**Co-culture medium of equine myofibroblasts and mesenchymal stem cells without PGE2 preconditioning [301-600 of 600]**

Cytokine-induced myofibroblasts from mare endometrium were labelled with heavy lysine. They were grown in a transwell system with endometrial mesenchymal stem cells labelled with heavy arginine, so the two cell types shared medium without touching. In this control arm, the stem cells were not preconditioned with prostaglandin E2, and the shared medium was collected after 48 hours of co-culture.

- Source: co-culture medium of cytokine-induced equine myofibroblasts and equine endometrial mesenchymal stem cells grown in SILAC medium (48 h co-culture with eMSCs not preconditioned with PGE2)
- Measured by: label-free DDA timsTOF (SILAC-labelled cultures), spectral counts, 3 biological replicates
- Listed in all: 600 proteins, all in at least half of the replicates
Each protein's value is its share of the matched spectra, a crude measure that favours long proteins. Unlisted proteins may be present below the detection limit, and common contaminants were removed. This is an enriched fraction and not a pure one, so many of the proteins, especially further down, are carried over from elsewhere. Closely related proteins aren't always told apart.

| symbol | protein id | name | amount (%) |
| --- | --- | --- | --- |
| PSAT1 | A0A3Q2I2H4 | phosphoserine transaminase | 0.041 |
| CTSZ | A0A3Q2GZB6 | cathepsin X | 0.041 |
| LASP1 | A0A3Q2H069 | LIM and SH3 domain protein 1 | 0.04 |
| HNRNPAB | A0A9L0SF78 | Heteroous nuclear ribonucleoprotein A/B | 0.04 |
| CD14 | Q9TTT3 | Monocyte differentiation antigen CD14 | 0.04 |
| TPM2 | F7A281 | Tropomyosin 2 | 0.039 |
| NUDC | A0A3Q2HW84 | Nuclear migration protein nudC | 0.039 |
| EIF4A2 | A0A9L0RLT1 | RNA helicase | 0.039 |
| PSMB1 | F6YYB1 | Proteasome 20S subunit beta 1 | 0.039 |
| DSP | A0A9L0TDD3 | Desmoplakin | 0.038 |
| FERMT2 | A0A3Q2HLX7 | FERM domain containing kindlin 2 | 0.038 |
| PRDX2 | F7BFT1 | Peroxiredoxin-2 | 0.038 |
| C1R | A0A9L0RTC3 | complement subcomponent C1r | 0.038 |
| UBA1 | A0A9L0SGW6 | E1 ubiquitin-activating enzyme | 0.038 |
| REXO2 | A0A3Q2KXP6 | RNA exonuclease 2 | 0.038 |
| DSTN | F7CL80 | Destrin, actin depolymerizing factor | 0.036 |
| SLC3A2 | A0A3Q2HBF9 | Solute carrier family 3 member 2 | 0.035 |
| PDCD6IP | A0A3Q2HWB5 | Programmed cell death 6 interacting protein | 0.035 |
| RBBP4 | A0A9L0RS37 | RB binding protein 4, chromatin remodeling factor | 0.035 |
| ANGPTL2 | A0A9L0QYB9 | Angiopoietin like 2 | 0.035 |
| SRSF1 | F6YHN4 | Serine/arginine-rich splicing factor 1 | 0.035 |
| ACLY | A0A3Q2H4M1 | ATP-citrate synthase | 0.034 |
| DPP9 | A0A5F5Q248 | Myeloid derived growth factor | 0.034 |
| CTSK | A0A9L0QYF4 | Cathepsin K | 0.034 |
| CLIC1 | F6ZHQ5 | Chloride intracellular channel protein 1 | 0.034 |
| RBMX | A0A3Q2H8Y5 | RNA binding motif protein X-linked | 0.034 |
| GLIPR2 | A0A3Q2H2S0 | GLI pathosis related 2 | 0.034 |
| PRDX4 | A0A3Q2HZV8 | thioredoxin-dependent peroxiredoxin | 0.034 |
| CYCS | P00004 | Cytochrome c | 0.034 |
| AEBP1 | A0A9L0SUS4 | AE binding protein 1 | 0.033 |
| PSMA1 | F6WZW6 | Proteasome subunit alpha type | 0.033 |
| CTSC | A0A3Q2LHV6 | Dipeptidyl peptidase 1 | 0.033 |
| THY1 | A0A9L0TJ45 | Thy-1 membrane glycoprotein | 0.033 |
| COPB2 | A0A3Q2HN97 | Coatomer subunit beta' | 0.033 |
| ALCAM | A0A3Q2GZ81 | CD166 antigen | 0.033 |
| PAM | A0A5F5PFI0 | Peptidylglycine alpha-amidating monooxygenase | 0.033 |
| LTBP3 | A0A3Q2H138 | Latent transforming growth factor beta binding protein 3 | 0.033 |
| SFPQ | A0A3Q2H6E4 | Splicing factor proline and glutamine rich | 0.033 |
| A0A3Q2HE43 | A0A3Q2HE43 | FUS RNA binding protein | 0.032 |
| SLIT2 | A0A3Q2HJQ9 | Slit guidance ligand 2 | 0.032 |
| HEXB | F6VE62 | Beta-hexosaminidase | 0.032 |
| STX7 | A0A3Q2H5R2 | Syntaxin-7 | 0.032 |
| KRT89 | F6UV33 | IF rod domain-containing protein | 0.031 |
| GLB1 | A0A3Q2ID54 | Beta-galactosidase | 0.031 |
| CCT8 | A0A9L0R3M8 | T-complex protein 1 subunit theta | 0.031 |
| NUCKS1 | A0A3Q2HS96 | Nuclear casein kinase and cyclin dependent kinase substrate 1 | 0.031 |
| SLC39A14 | A0A3Q2H0Y1 | Metal cation symporter ZIP14 | 0.031 |
| ANXA4 | F6S9R7 | Annexin | 0.031 |
| CFL2 | F7CT91 | Cofilin 2 | 0.031 |
| LTBP4 | A0A3Q2GSE1 | Latent transforming growth factor beta binding protein 4 | 0.031 |
| LMAN2 | A0A3Q2H2I7 | Lectin, mannose binding 2 | 0.031 |
| RARRES2 | F7C5F1 | Retinoic acid receptor responder protein 2 | 0.031 |
| ESM1 | A0A3Q2LK84 | Endothelial cell specific molecule 1 | 0.03 |
| CDH2 | A0A9L0T5A5 | Cadherin-2 | 0.03 |
| AHSG | A0A5F5PJ36 | Alpha-2-HS-glycoprotein | 0.03 |
| LOC100059239 | A0A9L0R7H5 | C4a anaphylatoxin | 0.03 |
| PSMB5 | A0A5F5Q1R3 | Proteasome subunit beta | 0.03 |
| APOA1 | A0A9L0RR06 | Apolipoprotein A-I | 0.03 |
| KPNB1 | A0A3Q2HNC5 | Karyopherin subunit beta 1 | 0.029 |
| PPT1 | A0A3Q2HPS3 | Palmitoyl-protein thioesterase 1 | 0.029 |
| A0A9L0TQW9 | A0A9L0TQW9 | IF rod domain-containing protein | 0.029 |
| AGRN | A0A3Q2HH68 | Agrin | 0.029 |
| PTBP1 | A0A5F5PM08 | Polypyrimidine tract-binding protein 1 | 0.029 |
| EEF1D | A0A3Q2L483 | Elongation factor 1-delta | 0.028 |
| HSPA4 | A0A9L0S5Z5 | Heat shock 70 kDa protein 4 | 0.028 |
| PSMA2 | F6TCI4 | Proteasome subunit alpha type | 0.028 |
| NRG1 | A0A3Q2LB07 | Pro-neuregulin-1, membrane-bound isoform | 0.028 |
| MARCKSL1 | A0A3Q2GVR4 | MARCKS-related protein | 0.028 |
| SET | A0A3Q2HHA9 | SET nuclear proto-oncogene | 0.028 |
| RPLP0 | A0A5F5Q1J8 | Large ribosomal subunit protein uL10 | 0.028 |
| TUBB3 | F6QD28 | Tubulin beta chain | 0.028 |
| PLBD2 | A0A3Q2HAG4 | Phospholipase B-like | 0.028 |
| GALNT2 | A0A3Q2HBT4 | Polypeptide N-acetylgalactosaminyltransferase | 0.028 |
| ALYREF | A0A3Q2GYN0 | Aly/REF export factor | 0.027 |
| VAT1 | F6XC16 | Vesicle amine transport 1 | 0.027 |
| RBM3 | A0A9L0SCE5 | RNA binding motif protein 3 | 0.027 |
| COPG1 | F7CY72 | Coatomer subunit gamma | 0.026 |
| MYL12B | A0A3Q2I4V9 | Myosin light chain 12B | 0.026 |
| MANF | A0A9L0TPQ3 | Mesencephalic astrocyte derived neurotrophic factor | 0.026 |
| COL5A3 | A0A9L0QYV8 | Collagen type V alpha 3 chain | 0.026 |
| ANXA6 | F6W787 | Annexin | 0.026 |
| FHL2 | F6Z272 | Four and a half LIM domains 2 | 0.024 |
| STC1 | A0A9L0R8G6 | Stanniocalcin-1 | 0.024 |
| SERPINB8 | A0A3Q2LD63 | Serpin family B member 8 | 0.024 |
| PRKCSH | A0A3Q2HAV4 | Glucosidase 2 subunit beta | 0.024 |
| MACROH2A1 | A0A3Q2HWE7 | MacroH2A.1 histone | 0.024 |
| FKBP9 | A0A5F5PGB0 | peptidylprolyl isomerase | 0.024 |
| GPNMB | A0A3Q2HEQ2 | Glycoprotein nmb | 0.024 |
| ILF3 | A0A5F5PI72 | Interleukin enhancer binding factor 3 | 0.024 |
| TFPI | A0A3Q2GXB3 | Tissue factor pathway inhibitor | 0.024 |
| LOC100072403 | A0A3Q2HH45 | Tubulin alpha chain | 0.024 |
| CNPY2 | A0A9L0S248 | Canopy FGF signaling regulator 2 | 0.024 |
| BLMH | A0A9L0SFE8 | Bleomycin hydrolase | 0.023 |
| CTNNA1 | A0A9L0RAZ5 | Catenin alpha-1 | 0.023 |
| PGM3 | A0A9L0RJ03 | Phosphoacetylglucosamine mutase | 0.022 |
| RAB11A | A0A3Q2I053 | RAB11A, member RAS onco family | 0.022 |
| CDH11 | B8K205 | Cadherin 11 | 0.022 |
| SRPX2 | A0A9L0SV22 | Sushi repeat-containing protein SRPX2 | 0.022 |
| C1S | A0A9L0SXE9 | Complement C1s | 0.022 |
| ARPC1B | A0A3Q2I591 | Actin-related protein 2/3 complex subunit | 0.022 |
| RCN3 | F6Q6A8 | Reticulocalbin 3 | 0.022 |
| AGER | A0A3Q2HII4 | Advanced glycosylation end-product specific receptor | 0.021 |
| RPS8 | F7DW15 | 40S ribosomal protein S8 | 0.021 |
| EWSR1 | A0A5F5PER4 | EWS RNA binding protein 1 | 0.021 |
| LIPG | A0A3Q2KJA1 | Lipase G, endothelial type | 0.021 |
| SEMA7A | A0A9L0S1P5 | Semaphorin 7A | 0.021 |
| LGALS3 | A0A3Q2GXQ7 | Galectin | 0.021 |
| LOXL2 | A0A9L0R563 | Lysyl oxidase homolog | 0.021 |
| GBA1 | F6WDY8 | Glucosylceramidase | 0.021 |
| A0A9L0RPD7 | A0A9L0RPD7 | ADF-H domain-containing protein | 0.021 |
| UCHL1 | A0A3Q2GVL4 | Ubiquitin carboxyl-terminal hydrolase isozyme L1 | 0.021 |
| EXT2 | A0A5F5PU98 | Exostosin glycosyltransferase 2 | 0.021 |
| EIF4A3 | A0A3Q2I158 | RNA helicase | 0.021 |
| HBB | P02062 | Hemoglobin subunit beta | 0.02 |
| CSF1 | A0A9L0SM88 | Colony stimulating factor 1 | 0.02 |
| HNRNPH1 | A0A3Q2H1V4 | Heteroous nuclear ribonucleoprotein H1 | 0.019 |
| LAMP1 | A0A3Q2GV00 | Lysosomal associated membrane protein 1 | 0.019 |
| H2AC19 | A0A3Q2I089 | Histone H2A | 0.019 |
| NCAM1 | A0A9L0RMP8 | Neural cell adhesion molecule 1 | 0.019 |
| CFB | A0A3Q2IDD2 | Complement factor B | 0.019 |
| DYNC1I2 | A0A3Q2HC99 | Cytoplasmic dynein 1 intermediate chain 2 | 0.019 |
| CRTAC1 | A0A3Q2IE70 | Cartilage acidic protein 1 | 0.019 |
| GFM2 | A0A5F5PHH0 | Ribosome-releasing factor 2, mitochondrial | 0.019 |
| PCOLCE2 | A0A5F5PKQ8 | Procollagen C-endopeptidase enhancer 2 | 0.019 |
| ITGA5 | A0A5F5PIJ7 | Integrin subunit alpha 5 | 0.019 |
| A0A3Q2KUG9 | A0A3Q2KUG9 | Cytosolic fatty-acid binding proteins domain-containing protein | 0.019 |
| GOT1 | A0A3Q2HC91 | Aspartate aminotransferase | 0.019 |
| PDXK | A0A5F5PIS5 | Pyridoxal kinase | 0.019 |
| ITGB1 | A0A9L0SCX1 | Integrin beta | 0.019 |
| AKAP12 | A0A3Q2H659 | A-kinase anchoring protein 12 | 0.018 |
| HNRNPU | A0A9L0RAL8 | Heteroous nuclear ribonucleoprotein U | 0.018 |
| LMNB2 | F7ALF9 | Lamin B2 | 0.018 |
| RPS11 | F7DU34 | Ribosomal protein S11 | 0.017 |
| ILF2 | A0A3Q2HNK3 | Interleukin enhancer binding factor 2 | 0.017 |
| COPA | A0A3Q2HWW0 | Coatomer subunit alpha | 0.017 |
| DYNC1H1 | A0A9L0REI6 | Dynein cytoplasmic 1 heavy chain 1 | 0.017 |
| SPTAN1 | A0A3Q2GZL9 | Spectrin alpha, non-erythrocytic 1 | 0.017 |
| HMGA1 | A0A9L0TDN9 | High mobility group protein HMG-I/HMG-Y | 0.017 |
| GSR | A0A3Q2H7M7 | glutathione-disulfide reductase | 0.017 |
| CD44 | A0A3Q2HEJ5 | CD44 antigen | 0.017 |
| FKBP10 | A0A9L0S9D9 | peptidylprolyl isomerase | 0.017 |
| LOXL3 | A0A3Q2H6U3 | Lysyl oxidase homolog | 0.017 |
| ARG1 | A0A9L0T6I4 | Arginase | 0.017 |
| UBE2V1 | A0A5F5PKP9 | Ubiquitin conjugating enzyme E2 V1 | 0.016 |
| ACTN2 | A0A3Q2I1T1 | Actinin alpha 2 | 0.016 |
| SEPTIN11 | A0A3Q2HEH6 | Septin | 0.016 |
| MFRP | A0A9L0SZB2 | Membrane frizzled-related protein | 0.016 |
| F7ANY5 | F7ANY5 | Ig-like domain-containing protein | 0.016 |
| GAA | A0A9L0SKB0 | Lysosomal alpha-glucosidase | 0.016 |
| H2BC21 | A0A3Q2ID58 | Histone H2B | 0.016 |
| PSMB7 | A0A9L0T9T5 | Proteasome subunit beta | 0.016 |
| AHCY | A0A3Q2HUY8 | Adenosylhomocysteinase | 0.016 |
| ACTR2 | F6WM79 | Actin-related protein 2 | 0.016 |
| A0A3Q2HRV7 | A0A3Q2HRV7 | Profilin | 0.015 |
| A0A3Q2HJE2 | A0A3Q2HJE2 | Ig-like domain-containing protein | 0.015 |
| GOT2 | P08907 | Aspartate aminotransferase, mitochondrial | 0.015 |
| FGB | A0A5F5PJQ9 | Fibrinogen beta chain | 0.015 |
| RARRES1 | A0A3Q2HRJ9 | Retinoic acid receptor responder 1 | 0.015 |
| CCT7 | A0A9L0R3C5 | T-complex protein 1 subunit eta | 0.015 |
| TNFAIP6 | A0A5F5PRN5 | TNF alpha induced protein 6 | 0.015 |
| CTNNB1 | A0A3Q2H2F6 | Catenin beta 1 | 0.014 |
| SOD1 | P00443 | Superoxide dismutase [Cu-Zn] | 0.014 |
| PSMD7 | A0A9L0RGE7 | Proteasome 26S subunit, non-ATPase 7 | 0.014 |
| P3H1 | F6UX29 | procollagen-proline 3-dioxygenase | 0.014 |
| DDAH1 | A0A3Q2GZF3 | Dimethylarginine dimethylaminohydrolase 1 | 0.014 |
| IQGAP1 | A0A3Q2HXB2 | IQ motif containing GTPase activating protein 1 | 0.014 |
| SERBP1 | A0A9L0RNI5 | SERPINE1 mRNA binding protein 1 | 0.014 |
| TUBB4B | A0A3Q2H3R5 | Tubulin beta chain | 0.014 |
| P4HA1 | A0A3Q2IAD9 | Prolyl 4-hydroxylase subunit alpha-1 | 0.014 |
| LOX | A0A9L0SQ19 | Lysyl oxidase homolog | 0.014 |
| EXT1 | A0A9L0SF25 | Exostosin glycosyltransferase 1 | 0.014 |
| SEPTIN2 | A0A9L0R6Y1 | Septin | 0.014 |
| FKBP3 | A0A5F5PI89 | peptidylprolyl isomerase | 0.014 |
| DPP3 | A0A5F5PJX3 | Dipeptidyl peptidase 3 | 0.014 |
| TGFB1 | A0A9R8MXL0 | Transforming growth factor beta 1 | 0.014 |
| SH3BGRL | F6RMM1 | SH3 domain-binding glutamic acid-rich-like protein 1 | 0.013 |
| HTRA3 | A0A3Q2IC55 | HtrA serine peptidase 3 | 0.013 |
| RPL30 | F6YBQ6 | Large ribosomal subunit protein eL30 | 0.013 |
| IGFBP4 | F7B7A1 | Insulin-like growth factor-binding protein 4 | 0.013 |
| SH3BGRL3 | A0A5F5PGG8 | SH3 domain-binding glutamic acid-rich-like protein 3 | 0.012 |
| GNAI2 | A0A5F5PNX1 | Guanine nucleotide-binding protein G(i) subunit alpha-2 | 0.012 |
| ATP5F1B | F6U187 | ATP synthase subunit beta | 0.012 |
| MYO1C | A0A3Q2HBC0 | Myosin IC | 0.012 |
| RSU1 | A0A9L0S220 | Ras suppressor protein 1 | 0.012 |
| SOD2 | A0A5F5Q3G4 | Superoxide dismutase | 0.012 |
| SPON1 | A0A9L0RRE8 | Spondin-1 | 0.012 |
| DNPEP | A0A3Q2HPC0 | Aspartyl aminopeptidase | 0.012 |
| PITPNA | A0A9L0R7J4 | Phosphatidylinositol transfer protein alpha isoform | 0.012 |
| AIMP1 | A0A9L0R3E6 | Aminoacyl tRNA synthetase complex interacting multifunctional protein 1 | 0.012 |
| VASP | F6VZY5 | Vasodilator stimulated phosphoprotein | 0.012 |
| GCLC | A0A9L0RCI7 | Glutamate--cysteine ligase | 0.012 |
| RPL4 | F6VX41 | Large ribosomal subunit protein uL4 | 0.012 |
| A0A3Q2KK28 | A0A3Q2KK28 | Amyloid beta precursor like protein 2 | 0.012 |
| P4HA2 | F6PQW4 | procollagen-proline 4-dioxygenase | 0.012 |
| CPVL | F6R5V4 | Carboxypeptidase vitellogenic like | 0.012 |
| SMOC1 | A0A5F5PLF7 | SPARC related modular calcium binding 1 | 0.012 |
| PTGR1 | A0A5F5PMB4 | Prostaglandin reductase 1 | 0.012 |
| APEX1 | A0A9L0RWG4 | DNA-(apurinic or apyrimidinic site) endonuclease | 0.012 |
| F6T1A4 | F6T1A4 | Large ribosomal subunit protein uL11 | 0.012 |
| SFRP1 | A0A3Q2LJ28 | Secreted frizzled-related protein 1 | 0.012 |
| RPS21 | A0A9L0SPL6 | 40S ribosomal protein S21 | 0.011 |
| RHOA | A0A3Q2HPM2 | Ras homolog family member A | 0.011 |
| ANP32A | A0A9L0SB15 | Acidic leucine-rich nuclear phosphoprotein 32 family member | 0.011 |
| OTUB1 | A0A5F5PH49 | ubiquitinyl hydrolase 1 | 0.01 |
| CCT5 | A0A5F5PRX8 | T-complex protein 1 subunit epsilon | 0.01 |
| RPS3 | F7BA94 | Small ribosomal subunit protein uS3 | 0.01 |
| SND1 | A0A3Q2H0Z4 | Staphylococcal nuclease domain-containing protein | 0.01 |
| RBP4 | Q28369 | Retinol-binding protein 4 | 0.01 |
| EPB41L2 | A0A3Q2GXY2 | Erythrocyte membrane protein band 4.1 like 2 | 0.01 |
| EIF2S3B | F6QF52 | protein-synthesizing GTPase | 0.01 |
| PABPC1 | A0A3Q2I1M9 | Polyadenylate-binding protein | 0.01 |
| MAMDC2 | A0A5F5PHU5 | MAM domain containing 2 | 0.01 |
| GNB1 | A0A3Q2LQH7 | G protein subunit beta 1 | 0.01 |
| HK1 | A0A3Q2GXD3 | hexokinase | 0.01 |
| PAICS | A0A9L0S4E3 | PurE domain-containing protein | 0.01 |
| CCT6A | F7CG77 | Chaperonin containing TCP1 subunit 6A | 0.01 |
| PROS1 | A0A3Q2GY85 | Protein S | 0.01 |
| RACK1 | F7AWX3 | Small ribosomal subunit protein RACK1 | 0.01 |
| IGF2R | A0A3Q2HP57 | Insulin like growth factor 2 receptor | 0.01 |
| PSMA5 | A0A9L0RWQ0 | Proteasome subunit alpha type-5 | 0.01 |
| FGA | A0A3Q2HTG2 | Fibrinogen alpha chain | 0.01 |
| RPSA | F6ZW84 | Small ribosomal subunit protein uS2 | 0.01 |
| CHID1 | A0A3Q2I2N3 | Chitinase domain-containing protein 1 | 0.01 |
| FUBP1 | A0A3Q2HI57 | Far upstream element binding protein 1 | 0.0093 |
| RPS2 | A0A5F5Q172 | Small ribosomal subunit protein uS5 | 0.0087 |
| LAP3 | A0A3Q2HRL1 | Cytosol aminopeptidase | 0.0087 |
| VNN1 | A0A5F5PR12 | Pantetheinase | 0.0087 |
| F2 | F7BFJ1 | Prothrombin | 0.0087 |
| GUSB | A0A9L0SCR8 | Beta-glucuronidase | 0.0087 |
| VPS26A | A0A9L0SRR5 | VPS26, retromer complex component A | 0.0087 |
| THOP1 | A0A3Q2GUP8 | Thimet oligopeptidase | 0.0087 |
| ITIH1 | A0A9L0RVZ2 | Inter-alpha-trypsin inhibitor heavy chain H1 | 0.0087 |
| GLUD1 | A0A9L0TIU4 | Glutamate dehydrogenase 1, mitochondrial | 0.0086 |
| PSMD3 | F7DG14 | Proteasome 26S subunit, non-ATPase 3 | 0.0086 |
| TUBB4A | F7BHV8 | Tubulin beta chain | 0.0086 |
| BSG | A0A3Q2GVR9 | Basigin | 0.0086 |
| RPL5 | A0A5K1VP18 | Large ribosomal subunit protein uL18 | 0.0086 |
| PA2G4 | F7CMH2 | Proliferation-associated 2G4 | 0.0086 |
| MDH2 | F6TYW4 | Malate dehydrogenase | 0.0086 |
| ERO1A | A0A9L0S3J4 | ERO1-like protein alpha | 0.0086 |
| AP1B1 | A0A3Q2HKA3 | AP complex subunit beta | 0.0086 |
| TPM1 | A0A3Q2GX84 | Tropomyosin 1 | 0.0086 |
| PSMB3 | A0A9L0RCS2 | Proteasome subunit beta | 0.0086 |
| PLAUR | A0A9L0S542 | Urokinase plasminogen activator surface receptor | 0.0086 |
| A0A3Q2HHN6 | A0A3Q2HHN6 | Ig-like domain-containing protein | 0.0085 |
| DDB1 | A0A9L0RYV0 | Damage specific DNA binding protein 1 | 0.0085 |
| PLRG1 | A0A3Q2I9L3 | Pleiotropic regulator 1 | 0.0085 |
| PDGFRA | A0A9L0RET5 | Platelet-derived growth factor receptor alpha | 0.0085 |
| NDNF | A0A9L0SDD2 | Protein NDNF | 0.0085 |
| DSG1 | A0A3Q2HFE5 | Desmoglein 1 | 0.0072 |
| DBN1 | A0A5F5PGQ0 | PDZ and LIM domain protein 7 | 0.0071 |
| ITIH3 | A0A3Q2HN28 | Inter-alpha-trypsin inhibitor heavy chain H3 | 0.0071 |
| MYH11 | A0A5F5PQB1 | Myosin heavy chain 11 | 0.007 |
| NUDT5 | A0A9L0S006 | Nudix hydrolase 5 | 0.007 |
| TCP1 | A0A3Q2HLJ5 | T-complex protein 1 subunit alpha | 0.007 |
| LTA4H | A0A5F5PKI9 | Leukotriene A(4) hydrolase | 0.007 |
| HNRNPDL | A0A3Q2IA51 | Heteroous nuclear ribonucleoprotein D like | 0.007 |
| DAG1 | A0A9L0RM40 | Dystroglycan 1 | 0.007 |
| PYGB | A0A9L0RN38 | Alpha-1,4 glucan phosphorylase | 0.007 |
| ARPC2 | F7APR4 | Arp2/3 complex 34 kDa subunit | 0.007 |
| SNRPB | A0A3Q2GZ39 | Small nuclear ribonucleoprotein-associated protein | 0.0069 |
| MASP1 | A0A3Q2LEZ9 | MBL associated serine protease 1 | 0.0069 |
| A0A3Q2HWX6 | A0A3Q2HWX6 | Elongin-A | 0.0069 |
| BPNT1 | A0A5F5PEB6 | 3'(2'),5'-bisphosphate nucleotidase 1 | 0.0069 |
| PYGL | A0A3Q2I4T2 | Alpha-1,4 glucan phosphorylase | 0.0069 |
| TRIM28 | A0A3Q2I129 | Tripartite motif containing 28 | 0.0069 |
| PEPD | A0A5F5PU12 | Peptidase D | 0.0069 |
| EIF4A1 | F6XTN1 | RNA helicase | 0.0069 |
| PFN2 | A0A3Q2H8C4 | Profilin | 0.0069 |
| ITGA3 | A0A3Q2HPF0 | Integrin subunit alpha 3 | 0.0069 |
| MAGOH | A0A9L0TLG9 | Mago homolog, exon junction complex subunit | 0.0069 |
| CLIC4 | A0A3Q2H514 | Chloride intracellular channel protein | 0.0068 |
| THSD4 | A0A5F5Q342 | Thrombospondin type 1 domain containing 4 | 0.0068 |
| ENAH | A0A3Q2GW13 | ENAH actin regulator | 0.0068 |
| TWF1 | A0A5F5PI93 | Twinfilin-1 | 0.0068 |
| CACYBP | A0A3Q2LIS9 | Calcyclin binding protein | 0.0068 |
| EIF6 | A0A9L0RCY0 | Eukaryotic translation initiation factor 6 | 0.0068 |
| COPB1 | F6YZP7 | Coatomer subunit beta | 0.0068 |
| RPL10A | F7BFM4 | Ribosomal protein | 0.0068 |
| PURA | A0A3Q2L541 | Purine rich element binding protein A | 0.0068 |
| EIF3A | F6XE64 | Eukaryotic translation initiation factor 3 subunit A | 0.0052 |
| CA3 | P07450 | Carbonic anhydrase 3 | 0.0052 |
| SEC24D | A0A5F5PRG7 | SEC24 homolog D, COPII coat complex component | 0.0052 |
| G6PD | A0A5F5PXZ7 | Glucose-6-phosphate 1-dehydrogenase | 0.0052 |
| LOC100061763 | F6REX3 | Pregnancy zone protein | 0.0052 |
| VDAC2 | A0A9L0T094 | Voltage-dependent anion-selective channel protein 2 | 0.0052 |
| CPQ | A0A3Q2HC40 | Carboxypeptidase Q | 0.0052 |
| CDH13 | A0A3Q2I3G5 | Cadherin-13 | 0.0052 |
| TMPO | A0A3Q2HPH0 | Thymopoietin | 0.0052 |
| CCT4 | A0A3Q2I8U0 | T-complex protein 1 subunit delta | 0.0051 |
| SEC13 | F6VS25 | Protein SEC13 homolog | 0.0051 |
| SCARB2 | A0A9L0RH88 | Scavenger receptor class B member 2 | 0.0051 |
| MACF1 | A0A3Q2GXM0 | Microtubule actin crosslinking factor 1 | 0.0051 |
| UGP2 | A0A3Q2I375 | UTP--glucose-1-phosphate uridylyltransferase | 0.0051 |
| SEPTIN7 | A0A9L0TQH4 | Septin | 0.0051 |
| LPP | F7CTC3 | LIM domain containing preferred translocation partner in lipoma | 0.0051 |
| AARS1 | A0A3Q2I6Z2 | Alanine--tRNA ligase | 0.0051 |
| PRPF19 | F7CE01 | Pre-mRNA-processing factor 19 | 0.0051 |
| ALB | P35747 | Albumin | 0.0051 |
| CCL5 | Q8MKD0 | C-C motif chemokine 5 | 0.0051 |